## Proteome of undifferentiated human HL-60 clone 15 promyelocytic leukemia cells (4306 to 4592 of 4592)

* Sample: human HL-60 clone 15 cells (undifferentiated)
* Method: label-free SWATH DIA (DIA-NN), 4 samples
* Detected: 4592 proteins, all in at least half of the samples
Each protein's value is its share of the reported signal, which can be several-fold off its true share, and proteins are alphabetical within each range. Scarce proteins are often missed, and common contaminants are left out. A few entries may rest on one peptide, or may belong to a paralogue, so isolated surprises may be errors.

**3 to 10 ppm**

* AAK1
* ACSF3
* ADGRE2
* AFG2B
* AIDA
* AKR1B1
* AKR1C3/AKR1C1
* ANAPC16
* ANKHD1
* APOC3
* APOM
* ARMH3
* ATP6V1F
* B3GAT3
* BDH2
* BECN1
* BLOC1S3
* C16orf54
* C17orf75
* C8orf82
* CASP10
* CC2D1A
* CCNH
* CD177
* CDC123
* CENPV
* CES1P1
* CHPF2
* CKLF
* CLPTM1L
* CLYBL
* CMPK2
* CNEP1R1
* CNK3/IPCEF1/IPCEF1
* COPS7A
* COX19
* CPQ
* CRACR2A
* CSNK1G2
* CXXC1
* CYB5R4
* CYLD
* CYP4F3
* DBN1
* DDX55
* DHPS
* DIP2B
* DMXL2
* DNAH17
* DNAJB12
* DOCK10
* DOK2
* EEF2K
* ELL
* ELP2
* EMC4
* EMC7
* ENOSF1
* ERGIC1
* F8A1
* FBXL20
* FBXO7
* FGD4
* FMR1
* FNDC3B
* FOCAD
* FTO
* GATA2
* GCC2
* GGACT
* GINS4
* GLIPR1
* GOLT1B
* GPATCH11
* GPR180
* GPSM3
* GTF2E1
* HECTD3
* HIF1AN
* HLA-H
* HUS1
* IGFLR1
* IL17RA
* INF2
* INO80
* IPO11
* JAK1
* KATNB1
* KCMF1
* KDM4C
* LAGE3
* LARP4
* LDB1
* LINC01547
* LPCAT4
* LPGAT1
* MAD2L1BP
* MAEA
* MBLAC2
* MDP1
* MED22
* MED4
* MEN1
* METTL9
* MLH1
* MLYCD
* MMP25
* MNAT1
* MRC2
* MRPL30
* MRPS30
* MRPS34
* MT-CO1
* MYD88
* N4BP1
* NAA35
* NAA40
* NCBP3
* NCOA1
* NCOR1
* NCOR2
* NDE1
* NDUFAF4
* NFATC3
* NFYA
* NIBAN2
* NINJ1
* OSBPL2
* PACS1
* PAFAH2
* PANK4
* PCTP
* PDCD2L
* PDLIM2
* PDLIM5
* PDZD8
* PEAK3
* PFKFB2/PFKFB4
* PHC2
* PI4K2A
* PIK3CB
* PIK3R2/PIK3R1
* PLA2G15
* PLD3
* POLR2M
* POLR3C
* PPP1R12C
* PRKD2
* PRMT6
* PTER
* PTPN22
* PURB
* Q6ZSR9, Uncharacterized protein FLJ45252
* RABEP2
* RBCK1
* RCC1L
* RENBP
* RGS10
* RGS18
* RINT1
* RNASE6
* RNF2
* RPP38
* SCAMP1
* SDR39U1
* SEPTIN1
* SGPL1
* SIAE
* SLC30A9
* SLC38A10
* SLC67A1
* SLCO4C1
* SLU7
* SMYD3
* STAM
* STRN4
* SVIP
* SZRD1
* TBC1D22A
* TERF2
* TIGAR
* TMBIM1
* TMEM14C
* TMEM41B
* TMF1
* TRAFD1
* TRAPPC11
* TRMU
* TRPT1
* TSEN54
* TTC5
* TTYH3
* TUT7
* UBR1
* UIMC1
* UTP23
* VAMP2/VAMP3
* VAV3
* VEZF1
* VMA22
* VPS53
* WASHC3
* WDR37
* WDR7
* ZC3H14
* ZNF687
* ZNF787
* ZNHIT2

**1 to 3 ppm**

* ADGRG3
* ALKBH4
* ATG4C
* ATG9A
* BIRC6
* C2orf76
* CCDC88A
* CCPG1
* CCR1
* CFD
* COMMD1
* CPA3
* CPNE3/CPNE2
* CRYL1
* E2F3
* EEF1AKMT1
* EFR3A
* EHD3
* FECH
* FOSL2
* GCSAML
* GNLY
* GPAT4
* GPRC5C
* GSTM3
* HIDE1
* HIGD2A
* HS6ST1
* IDS
* IKZF3
* INPP1
* ITGB7
* KSR1
* LAMA2
* LENG8
* LEPROTL1
* LTB4R
* LTBP1
* MED12
* MED15
* MIOS
* MMTAG2
* MSH3
* MVP
* OXR1
* PIP4K2C
* PLPP1
* POGLUT2
* PPP2R5E
* PPWD1
* RAB3A
* RABGAP1L
* RALBP1
* RETSAT
* RRAS
* SCAF8
* SELENOT
* SERPINC1
* SNX11
* SP3
* STX8
* STXBP1
* TIMP1
* TMEM120A
* TRIAP1
* UAP1L1
* VPS37C
* WDR81
* ZFYVE27

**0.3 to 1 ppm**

* FARS2
* FBXO6
* FOXJ2
* KRTCAP2
* NEDD1
* RHEX
* SIGLEC10
* STING1
* TBC1D10B
* TIMP2